Title: Xylose versus glucose as sole carbon source in Rhodotorula toruloides batch cultures (1 to 295 of 591)

Rhodotorula toruloides CBS 14, an oleaginous yeast of interest for making lipids from lignocellulosic sugars, was grown in nitrogen-limited batch bioreactors on either xylose or glucose as the only carbon source. Cells from early exponential, late exponential and lipid-production phases were combined for each sugar. Yeasts like this assimilate xylose by reducing it to xylitol with an NAD(P)H-dependent xylose reductase, then oxidising xylitol to xylulose with xylitol dehydrogenase. Xylulose is phosphorylated and enters the pentose phosphate pathway. Growth on xylose is roughly half as fast as on glucose, so some differences reflect growth rate rather than the sugar itself.

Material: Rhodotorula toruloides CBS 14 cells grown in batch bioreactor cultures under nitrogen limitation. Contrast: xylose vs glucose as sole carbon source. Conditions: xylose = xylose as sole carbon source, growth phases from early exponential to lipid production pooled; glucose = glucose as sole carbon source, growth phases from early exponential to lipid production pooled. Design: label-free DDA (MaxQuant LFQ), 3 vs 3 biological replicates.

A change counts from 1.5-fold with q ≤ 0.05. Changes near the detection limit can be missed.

Of 2796 proteins tested, 345 were higher and 246 lower in “xylose” than in “glucose”.

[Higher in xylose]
RHTO_01970 – Xylitol dehydrogenase  430-fold, 3/3 agree
RHTO_05582 – beta-glucosidase  400-fold, 3/3 agree
RHTO_05820 – Dihydrodipicolinate synthase  130-fold, 3/3 agree
RHTO_05818 – Mandelate racemase/muconate lactonizing enzyme  100-fold, 3/3 agree
RHTO_01922 – Alcohol dehydrogenase (NADP+)  65-fold, 3/3 agree
RHTO_00949 – Pyridoxal 4-dehydrogenase  45-fold, 3/3 agree
RHTO_06042 – Formate dehydrogenase  36-fold, 3/3 agree
RHTO_05929 – alpha,alpha-trehalase  33-fold, 3/3 agree
RHTO_04310 – Aldehyde dehydrogenase  33-fold, 3/3 agree
RHTO_00606 – Aldo-keto reductase  30-fold, 3/3 agree
RHTO_00641 – Aldo/keto reductase  22-fold, 3/3 agree
RHTO_07844 – D-arabinitol dehydrogenase  17-fold, 3/3 agree
RHTO_08083 – Stress responsive A/B barrel domain containing protein  14-fold, 3/3 agree
RHTO_00373 – L-xylulose reductase  13-fold, 3/3 agree
RHTO_03853 – Acyl-CoA-binding protein, ACBP  13-fold, 3/3 agree
RHTO_07444 – MFS sugar transporter  12-fold, 3/3 agree
RHTO_00229 – Alpha-glucosidase, glycoside hydrolase family 13 protein  11-fold, 3/3 agree
RHTO_06555 – Aldo/keto reductase  9.4-fold, 3/3 agree
RHTO_01490 – D-xylose 1-dehydrogenase (NADP(+), D-xylono-1,5-lactone-forming)  8.9-fold, 3/3 agree
RHTO_02546 – Aldo-keto reductase  8.8-fold, 3/3 agree
RHTO_05069 – Ribonuclease T2-like  8.3-fold, 3/3 agree
RHTO_00838 – hydroxyacylglutathione hydrolase  8-fold, 3/3 agree
RHTO_03166 – E2 ubiquitin-conjugating enzyme  7.5-fold, 3/3 agree
RHTO_04212 – NmrA family transcriptional regulator  7.4-fold, 3/3 agree
RHTO_03763 – Thioredoxin  7.2-fold, 3/3 agree
RHTO_00950 – Protein of carbohydrate kinase, FGGY type family  7.2-fold, 3/3 agree
RHTO_05579 – D-arabinose 1-dehydrogenase  7.1-fold, 3/3 agree
RHTO_06801 – L-fucose transporter  7.1-fold, 3/3 agree
RHTO_05569 – RNA binding protein  7.1-fold, 3/3 agree
RHTO_06384 – peptidylprolyl isomerase  6.8-fold, 3/3 agree
RHTO_02427 – Subtilisin-like protease  6.6-fold, 3/3 agree
RHTO_07119 – Stress responsive alpha beta barrel domain protein  6.2-fold, 3/3 agree
RHTO_02683 – WSC and DUF1996 domain containing protein  6.1-fold, 3/3 agree
cyn1 – Cyanate hydratase  6-fold, 3/3 agree
RHTO_05458 – Dienelactone hydrolase family protein  5.8-fold, 3/3 agree
RHTO_00556 – Pyridoxine 4-dehydrogenase  5.8-fold, 3/3 agree
ADI1 – Acireductone dioxygenase  5.7-fold, 3/3 agree
RHTO_03963 – Xylose reductase  5.5-fold, 3/3 agree
RHTO_02422 – Subtilisin-like protease  5.5-fold, 3/3 agree
RHTO_00225 – Glutathione peroxidase  5.4-fold, 3/3 agree
RHTO_01725 – Alcohol dehydrogenase  5.4-fold, 3/3 agree
RHTO_02266 – amidase  4.9-fold, 3/3 agree
RHTO_03406 – D-lactaldehyde dehydrogenase  4.9-fold, 3/3 agree
RHTO_04244 – Ubiquitin-conjugating enzyme E2 variant  4.8-fold, 3/3 agree
RHTO_05321 – Thioredoxin  4.6-fold, 3/3 agree
RHTO_02321 – E2 ubiquitin-conjugating enzyme  4.6-fold, 3/3 agree
RHTO_04759 – C2 domain protein  4.6-fold, 3/3 agree
RHTO_02511 – Phosphatidylethanolamine-binding protein  4.6-fold, 3/3 agree
RHTO_00155 – Peptidyl-prolyl cis-trans isomerase  4.5-fold, 3/3 agree
RHTO_00443 – Thioredoxin  4.4-fold, 3/3 agree
RHTO_00602 – Aldo-keto reductase  4.4-fold, 3/3 agree
RHTO_05523 – C-signal  4.3-fold, 3/3 agree
RHTO_01176 – Antibiotic biosynthesis monooxygenase domain containing protein  4.3-fold, 3/3 agree
RHTO_00974 – Antibiotic biosynthesis monooxygenase  4.3-fold, 3/3 agree
RHTO_07108 – DUF866 family protein  4.2-fold, 3/3 agree
RHTO_00733 – Actin-binding, cofilin/tropomyosin type domain containing protein  4.2-fold, 3/3 agree
RHTO_01683 – Phenol 2-monooxygenase  4-fold, 3/3 agree
RHTO_07127 – Glyoxylate pathway regulator  3.9-fold, 3/3 agree
RHTO_01560 – fumarate reductase (NADH)  3.8-fold, 3/3 agree
RHTO_01414 – Small ubiquitin-related modifier  3.8-fold, 3/3 agree
RHTO_06468 – Inositol-3-phosphate synthase  3.6-fold, 3/3 agree
RHTO_05885 – Lysophosphatidic acid acyltransferase / lysophosphatidylinositol acyltransferase  3.6-fold, 3/3 agree
RHTO_03032 – Indole-3-acetaldehyde reductase (NADPH)  3.6-fold, 3/3 agree
RHTO_04781 – D-lactate dehydratase  3.6-fold, 3/3 agree
RHTO_07812 – Phosphoglycerate mutase family protein  3.5-fold, 3/3 agree
RHTO_02195 – DNA mismatch repair protein  3.5-fold, 3/3 agree
RHTO_06289 – lactoylglutathione lyase  3.4-fold, 3/3 agree
RHTO_05613 – Glutathione S-transferase  3.4-fold, 3/3 agree
RHTO_03075 – Aryl-alcohol dehydrogenase  3.3-fold, 3/3 agree
RHTO_05970 – Acyl-CoA dehydrogenase  3.3-fold, 3/3 agree
RHTO_05838 – Aldehyde dehydrogenase (NAD)  3.3-fold, 3/3 agree
RHTO_06738 – Acyl-CoA dehydrogenase  3.2-fold, 3/3 agree
RHTO_00816 – Bestrophin/UPF0187 family protein  3.2-fold, 3/3 agree
RHTO_04054 – E2 ubiquitin-conjugating enzyme  3.1-fold, 3/3 agree
RHTO_06388 – Short-chain dehydrogenase/reductase SDR family protein  3.1-fold, 3/3 agree
RHTO_05905 – Actin cytoskeleton organization protein  3.1-fold, 3/3 agree
RHTO_00203 – Allergen  3.1-fold, 3/3 agree
RHTO_04956 – Glycoside hydrolase family 18 protein  3-fold, 3/3 agree
RHTO_03799 – Acetyltransferase GNAT family  2.9-fold, 3/3 agree
RHTO_03800 – Peptidase S9 prolyl oligopeptidase active site domain protein  2.9-fold, 3/3 agree
RHTO_07782 – Putative stress response protein Rds1p  2.9-fold, 3/3 agree
RHTO_02900 – Acetoacetate-CoA synthase  2.8-fold, 3/3 agree
RHTO_07180 – NADPH dehydrogenase  2.8-fold, 3/3 agree
RHTO_00378 – Programmed cell death protein 5  2.8-fold, 3/3 agree
RHTO_07229 – SGT1 family protein  2.8-fold, 3/3 agree
RHTO_02621 – Glucose-6-phosphate 1-epimerase  2.8-fold, 3/3 agree
RHTO_01349 – Lactam utilization protein LamB  2.7-fold, 3/3 agree
RHTO_01824 – glutathione transferase  2.7-fold, 3/3 agree
RHTO_03342 – 3-oxoacyl-[acyl-carrier protein] reductase  2.7-fold, 3/3 agree
RHTO_00666 – DNA-directed RNA polymerases I, II, and III subunit RPABC5  2.7-fold, 3/3 agree
RHTO_02549 – Rho guanyl-nucleotide exchange factor  2.7-fold, 3/3 agree
RHTO_03153 – tryptophan--tRNA ligase  2.7-fold, 3/3 agree
RHTO_00781 – Cytochrome b5  2.7-fold, 3/3 agree
RHTO_00979 – Glycosyltransferase family 8 protein  2.7-fold, 3/3 agree
RHTO_05281 – Uncharacterized protein  2.6-fold, 3/3 agree
RHTO_07896 – Acetyltransferase GNAT family  2.6-fold, 3/3 agree
RHTO_03776 – Acyl-coenzyme A oxidase  2.6-fold, 3/3 agree
RHTO_04957 – Long-chain acyl-CoA synthetase  2.6-fold, 3/3 agree
RHTO_03597 – von Willebrand domain containing protein  2.6-fold, 3/3 agree
RHTO_08062 – dihydroxy-acid dehydratase  2.6-fold, 3/3 agree
RHTO_04590 – DUF2235 family protein  2.6-fold, 3/3 agree
RHTO_06370 – Uncharacterized protein  2.6-fold, 2/2 agree
URM1 – Ubiquitin-related modifier 1  2.5-fold, 3/3 agree
RHTO_04831 – Zinc-binding oxidoreductase ToxD  2.5-fold, 3/3 agree
RHTO_07559 – Uncharacterized protein  2.5-fold, 3/3 agree
RHTO_02800 – 3-hydroxybutyryl-CoA dehydrogenase  2.5-fold, 3/3 agree
RHTO_06286 – Putative peroxiredoxin  2.5-fold, 3/3 agree
RHTO_04350 – Long-chain acyl-CoA synthetase  2.5-fold, 3/3 agree
RHTO_00397 – Acyl-CoA dehydrogenase  2.4-fold, 3/3 agree
RHTO_00274 – Thiopurine S-methyltransferase  2.4-fold, 3/3 agree
RHTO_02808 – Glycine cleavage system H protein  2.4-fold, 3/3 agree
RHTO_04665 – 2-nitropropane dioxygenase  2.4-fold, 3/3 agree
RHTO_02909 – Voltage-gated potassium channel beta-2 subunit  2.4-fold, 3/3 agree
RHTO_00199 – peptide-methionine (S)-S-oxide reductase  2.4-fold, 3/3 agree
RHTO_00503 – Proteophosphoglycan ppg4  2.4-fold, 3/3 agree
RHTO_07593 – Uncharacterized protein  2.4-fold, 3/3 agree
RHTO_03923 – Glutathione S-transferase  2.4-fold, 3/3 agree
RHTO_03328 – Nucleosome binding protein (Nhp6a)  2.3-fold, 3/3 agree
RHTO_02662 – Oxo-4-hydroxy-4-carboxy-5-ureidoimidazoline decarboxylase domain-containing protein  2.3-fold, 3/3 agree
RHTO_00521 – 7alpha-cephem-methoxylase P8 chain related protein  2.3-fold, 3/3 agree
RHTO_02871 – Homoserine o-acetyltransferase  2.3-fold, 3/3 agree
RHTO_01880 – Nonribosomal peptide synthase  2.3-fold, 3/3 agree
RHTO_00948 – Alpha/beta hydrolase, epoxide hydrolase-like protein  2.3-fold, 3/3 agree

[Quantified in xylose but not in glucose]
RHTO_07562 – Salicylate hydroxylase  3/3 replicates
RHTO_03448 – MFS glucose transporter  3/3 replicates
RHTO_03287 – Methyltransferase type 11  3/3 replicates
RHTO_07706 – MFS glucose transporter  3/3 replicates
RHTO_01466 – Short-chain dehydrogenase/reductase SDR family protein  3/3 replicates
RHTO_02206 – MFS transporter  3/3 replicates
RHTO_04735 – Uncharacterized protein  3/3 replicates
RHTO_05524 – Short-chain dehydrogenase/reductase SDR family protein  3/3 replicates
RHTO_00228 – MFS maltose transporter  3/3 replicates
RHTO_05962 – Aryl-alcohol dehydrogenase  3/3 replicates
RHTO_02981 – Anhydro-N-acetylmuramic acid kinase  3/3 replicates
RHTO_02679 – Uncharacterized protein  3/3 replicates
RHTO_02268 – Dihydrofolate reductase  3/3 replicates
RHTO_07168 – Heat shock factor (HSF)-type transcription factor  3/3 replicates
RHTO_04206 – non-specific serine/threonine protein kinase  3/3 replicates
RHTO_06074 – Exosome complex component MTR3  3/3 replicates
RHTO_07524 – Uncharacterized protein  3/3 replicates
RHTO_08006 – Aminoglycoside phosphotransferase  3/3 replicates
RHTO_03128 – Diaminohydroxyphosphoribosylamino-pyrimidine deaminase  3/3 replicates
RHTO_06054 – Phytanoyl-CoA dioxygenase family protein  3/3 replicates
RHTO_02256 – Uncharacterized protein  3/3 replicates
RHTO_07730 – Glucooligosaccharide oxidase  3/3 replicates
RHTO_02151 – RNA-binding protein with serine-rich domain 1  3/3 replicates
RHTO_04644 – Fumarylacetoacetate hydrolase family protein  3/3 replicates
RHTO_06961 – Cleft lip and palate associated transmembrane protein  3/3 replicates
RHTO_02352 – Peptidase M20 domain-containing protein 2  3/3 replicates
RHTO_05581 – beta-glucosidase  3/3 replicates
RHTO_05436 – Uncharacterized protein  3/3 replicates
RHTO_03941 – Uncharacterized protein  3/3 replicates
RHTO_03261 – Alpha/beta hydrolase, epoxide hydrolase-like protein  3/3 replicates
RHTO_00846 – Sodium/potassium-transporting ATPase subunit alpha  3/3 replicates
RHTO_04129 – Tubulin-specific chaperone A  3/3 replicates
RHTO_05094 – Zinc-binding oxidoreductase CipB  3/3 replicates
RHTO_00435 – SH3 domain protein  3/3 replicates
RHTO_03609 – propanoyl-CoA C-acyltransferase  3/3 replicates
RHTO_01350 – Urea carboxylase / allophanate hydrolase  3/3 replicates
RHTO_00449 – DUF726 domain protein  3/3 replicates
RHTO_02059 – Zinc finger, HIT-type protein  3/3 replicates
RHTO_07752 – Maintenance of ploidy protein MOB1  3/3 replicates
RHTO_01448 – DNA polymerase epsilon catalytic subunit  3/3 replicates
RHTO_05922 – histidine kinase  3/3 replicates

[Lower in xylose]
RHTO_00984 – MFS transporter  6.8-fold, 3/3 agree
RHTO_07901 – asparaginase  5.5-fold, 3/3 agree
RHTO_04875 – FAD binding domain protein  5.1-fold, 3/3 agree
RHTO_00765 – Ferric-chelate reductase  5-fold, 3/3 agree
RHTO_02091 – Cytochrome c oxidase assembly protein COX11  4.9-fold, 3/3 agree
RHTO_05586 – Transcriptional regulator  4.9-fold, 3/3 agree
RHTO_00929 – Thioredoxin  4.1-fold, 3/3 agree
RHTO_06680 – RNA-directed DNA polymerase  4-fold, 3/3 agree
RHTO_08129 – Taurine dioxygenase  3.6-fold, 3/3 agree
RHTO_07034 – Aromatic amino acid aminotransferase I  3.5-fold, 3/3 agree
RHTO_01390 – S1/P1 nuclease  3.5-fold, 3/3 agree
RHTO_05157 – MFS sugar transporter  3.3-fold, 3/3 agree
RHTO_05229 – C-5 sterol desaturase  3.2-fold, 3/3 agree
RHTO_05674 – Cell wall beta-glucan synthesis family protein  3.1-fold, 3/3 agree
RHTO_08032 – Proline dehydrogenase  3-fold, 3/3 agree
RHTO_05740 – Protein of short-chain dehydrogenase/reductase SDR family  3-fold, 3/3 agree
RHTO_02660 – DNA polymerase  3-fold, 3/3 agree
RHTO_07540 – Protein of Nucleotide-diphospho-sugar transferase, predicted family  3-fold, 3/3 agree
RHTO_06925 – glycine dehydrogenase (aminomethyl-transferring)  2.9-fold, 3/3 agree
RHTO_04266 – MFS transporter, sugar:H+ symporter  2.8-fold, 3/3 agree
RHTO_01089 – Nucleoside-diphosphate-sugar epimerase  2.8-fold, 3/3 agree
RHTO_05093 – MFS transporter  2.6-fold, 3/3 agree
RHTO_01548 – MFS phosphate transporter  2.5-fold, 3/3 agree
RHTO_00758 – Large ribosomal subunit protein bL21m  2.5-fold, 3/3 agree
RHTO_00083 – Uncharacterized protein  2.5-fold, 3/3 agree
RHTO_05974 – GABA permease  2.4-fold, 3/3 agree
RHTO_01389 – Lipase, class 3  2.4-fold, 3/3 agree
RHTO_02536 – Saccharopine dehydrogenase / Homospermidine synthase family protein  2.4-fold, 3/3 agree
RHTO_07321 – MFS transporter, siderophore-iron transporter  2.4-fold, 3/3 agree
RHTO_03482 – AdoMet-dependent rRNA methyltransferase spb1  2.3-fold, 3/3 agree
RHTO_00994 – Zinc finger, CCCH-type protein  2.3-fold, 3/3 agree
RHTO_01805 – Large ribosomal subunit protein mL44  2.3-fold, 3/3 agree
RHTO_07218 – Malic enzyme  2.3-fold, 3/3 agree
RHTO_00279 – D-3-phosphoglycerate dehydrogenase  2.3-fold, 3/3 agree
RHTO_00126 – Mitochondrial processing peptidase  2.3-fold, 3/3 agree
RHTO_04196 – Methylenetetrahydrofolate reductase (NADPH)  2.3-fold, 3/3 agree
RHTO_00084 – Integral membrane protein  2.3-fold, 3/3 agree
RHTO_07870 – Amid-like NADH oxidoreductase  2.2-fold, 3/3 agree
RHTO_06682 – ATP-dependent RNA helicase  2.2-fold, 3/3 agree
RHTO_02261 – Ribosome biogenesis protein NOC4  2.2-fold, 2/2 agree
RHTO_01743 – Bax inhibitor family protein  2.2-fold, 3/3 agree
RHTO_00208 – Short-chain dehydrogenase/reductase SDR family protein  2.2-fold, 3/3 agree
RHTO_06340 – Uncharacterized protein  2.1-fold, 3/3 agree
RHTO_00418 – DNA-directed RNA polymerase subunit  2.1-fold, 3/3 agree
MEF1 – Elongation factor G, mitochondrial  2.1-fold, 3/3 agree
RHTO_07262 – chitin deacetylase  2.1-fold, 3/3 agree
RHTO_01088 – SDA1 domain protein  2.1-fold, 3/3 agree
RHTO_01572 – Protein of taurine catabolism dioxygenase TauD/TfdA family  2.1-fold, 3/3 agree
RHTO_06882 – Nam9 protein, mitochondrial  2.1-fold, 3/3 agree
RHTO_00450 – glutathione transferase  2.1-fold, 3/3 agree
RHTO_00925 – peptidyl-tRNA hydrolase  2.1-fold, 3/3 agree
RHTO_06562 – Threonylcarbamoyl-AMP synthase  2.1-fold, 3/3 agree
RHTO_07618 – L-pipecolate oxidase  2-fold, 3/3 agree
RHTO_05117 – thioredoxin-dependent peroxiredoxin  2-fold, 3/3 agree
RHTO_03537 – Carboxy-cis,cis-muconate cyclase  2-fold, 3/3 agree
RHTO_02335 – WD repeat protein, U3 small nucleolar RNA-associated protein 21  2-fold, 3/3 agree
RHTO_04447 – Phenylalanine--tRNA ligase, mitochondrial  2-fold, 3/3 agree
RHTO_07310 – Membrane fraction protein  2-fold, 3/3 agree
RHTO_03103 – Proteophosphoglycan ppg4  2-fold, 2/2 agree
RHTO_04481 – 30S ribosomal protein s10  2-fold, 3/3 agree
RHTO_07037 – ABC-2 type transporter, pleiotropic drug resistance  2-fold, 3/3 agree
RHTO_03988 – Acetolactate synthase small subunit  1.9-fold, 3/3 agree
RHTO_03764 – Adenosylmethionine-8-amino-7-oxononanoate aminotransferase  1.9-fold, 3/3 agree
RHTO_01072 – 30S ribosomal protein s12  1.9-fold, 3/3 agree
RHTO_06725 – Flavin-binding monooxygenase  1.9-fold, 3/3 agree
RHTO_03304 – rRNA adenine N(6)-methyltransferase  1.9-fold, 2/2 agree
RHTO_03471 – RNA processing-related mitochondrial RNA degradation  1.9-fold, 3/3 agree
RHTO_03740 – 60S ribosomal protein  1.9-fold, 3/3 agree
RHTO_06329 – Single-strand binding protein  1.9-fold, 3/3 agree
RHTO_03678 – DNA-directed RNA polymerase  1.9-fold, 3/3 agree
RHTO_07374 – 30S ribosomal protein s13  1.9-fold, 3/3 agree
RHTO_03399 – phosphatidylserine decarboxylase  1.9-fold, 3/3 agree
RHTO_04580 – Nuclear export protein noc3  1.9-fold, 3/3 agree
RHTO_08147 – Elongator complex protein 1  1.9-fold, 3/3 agree
RHTO_01070 – Ribonucleoside-diphosphate reductase subunit M2  1.9-fold, 3/3 agree
RHTO_07738 – Phosphatidylinositol transporter  1.9-fold, 3/3 agree
RHTO_02176 – 40S ribosomal protein s15  1.9-fold, 3/3 agree
RHTO_00790 – rRNA adenine N(6)-methyltransferase  1.9-fold, 3/3 agree
RHTO_06538 – Delta-12 fatty acid desaturase  1.9-fold, 3/3 agree
RHTO_04624 – Large ribosomal subunit protein mL59 domain-containing protein  1.9-fold, 3/3 agree
RHTO_03227 – Methionine aminopeptidase  1.9-fold, 3/3 agree
RHTO_06809 – GTP cyclohydrolase 1  1.9-fold, 3/3 agree
RHTO_01914 – Large ribosomal subunit protein uL14m  1.9-fold, 3/3 agree
RHTO_03663 – 50S ribosomal protein L10  1.9-fold, 3/3 agree
RHTO_00624 – methionyl-tRNA formyltransferase  1.9-fold, 3/3 agree
RHTO_03298 – Acetolactate synthase  1.9-fold, 3/3 agree
RHTO_03495 – Pentatricopeptide repeat protein  1.9-fold, 3/3 agree
RHTO_03213 – Translation initiation factor eIF2B subunit alpha  1.8-fold, 3/3 agree
RHTO_07084 – Retinol dehydrogenase 10  1.8-fold, 3/3 agree
RHTO_02657 – Elongation of fatty acids protein  1.8-fold, 3/3 agree
RHTO_07691 – 5-methyltetrahydropteroyltriglutamate--homocysteine S-methyltransferase  1.8-fold, 3/3 agree
BNA4 – Kynurenine 3-monooxygenase  1.8-fold, 3/3 agree
RHTO_04309 – Aminotransferase, class V/Cysteine desulfurase  1.8-fold, 3/3 agree
RHTO_03177 – Ribosome production factor 2 homolog  1.8-fold, 3/3 agree
RHTO_04131 – glycine hydroxymethyltransferase  1.8-fold, 3/3 agree
RHTO_04820 – Protein HGH1 homolog  1.8-fold, 3/3 agree
RHTO_07925 – Mitochondrial import inner membrane translocase subunit  1.8-fold, 3/3 agree
RHTO_03696 – Small subunit ribosomal protein S16  1.8-fold, 3/3 agree
RHTO_06973 – Protein of chaperonin Cpn60 family  1.8-fold, 3/3 agree
RHTO_05796 – Iron-sulfur cluster biogenesis chaperone, mitochondrial  1.8-fold, 3/3 agree
RHTO_04648 – Rho GTPase  1.8-fold, 3/3 agree
RHTO_00230 – Large ribosomal subunit protein bL27m  1.8-fold, 3/3 agree
RHTO_04769 – Large ribosomal subunit protein uL23m  1.8-fold, 3/3 agree
RHTO_04103 – Glutamate pyruvate transaminase  1.8-fold, 3/3 agree
RHTO_02613 – Amidase  1.8-fold, 3/3 agree
RHTO_01279 – Ribosomal RNA-processing protein 7 C-terminal domain-containing protein  1.8-fold, 3/3 agree
RHTO_07261 – Acyl-CoA thioester hydrolase  1.8-fold, 3/3 agree
RHTO_06321 – Carbamoyl phosphate synthase arginine-specific small chain  1.8-fold, 3/3 agree
RHTO_00003 – Nucleolar protein Nop52 variant  1.8-fold, 3/3 agree
RHTO_06892 – WD repeat protein, Quinonprotein alcohol dehydrogenase-like protein  1.7-fold, 3/3 agree
RHTO_05348 – Pre-rRNA-processing protein PNO1  1.7-fold, 3/3 agree
RHTO_05090 – Eukaryotic translation initiation factor 3 subunit CLU1/TIF31  1.7-fold, 3/3 agree
RHTO_03922 – Elongation factor 1-gamma  1.7-fold, 3/3 agree
RHTO_07106 – Acetyl-CoA hydrolase  1.7-fold, 3/3 agree
RHTO_00803 – NAD-dependent protein deacetylase  1.7-fold, 2/2 agree
RHTO_04931 – DNA-directed RNA polymerase subunit beta  1.7-fold, 3/3 agree
RHTO_05162 – Elongation factor Tu  1.7-fold, 3/3 agree
RHTO_02212 – S-adenosylmethionine-dependent methyltransferase  1.7-fold, 3/3 agree
RHTO_06633 – Ribosomal large subunit assembly and maintenance-related protein  1.7-fold, 3/3 agree
RHTO_06811 – Aspartate-semialdehyde dehydrogenase  1.7-fold, 3/3 agree
RHTO_07095 – Aliphatic nitrilase  1.7-fold, 3/3 agree
RHTO_04929 – Ribosome biogenesis protein NOP53  1.7-fold, 3/3 agree
RHTO_07171 – Short-chain dehydrogenase/reductase SDR family protein  1.7-fold, 3/3 agree

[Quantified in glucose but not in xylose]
RHTO_02999 – Mitochondrial zinc maintenance protein 1, mitochondrial  3/3 replicates
RHTO_01379 – DNA mismatch repair protein MSH2  3/3 replicates
RHTO_07976 – Bet3 family protein  3/3 replicates
RHTO_01344 – Amino acid transmembrane transporter  3/3 replicates
RHTO_04598 – Uncharacterized protein  3/3 replicates
RHTO_05760 – branched-chain-amino-acid transaminase  3/3 replicates
RHTO_05716 – DNA-directed RNA polymerase II subunit RPB7  3/3 replicates
RHTO_07255 – Phox/Bem1p domain containing protein  3/3 replicates

Xylitol dehydrogenase shows the largest rise on xylose, with several aldo-keto reductases (candidate xylose reductases), L-xylulose reductase and D-arabinitol dehydrogenase also higher. Several MFS sugar transporters rise on xylose or are detected only there, consistent with sugar uptake being a bottleneck. Formate dehydrogenase, the last step of glutathione-dependent formaldehyde detoxification, is also higher on xylose, while the branched-chain amino acid transaminase was not detected in xylose-grown cells.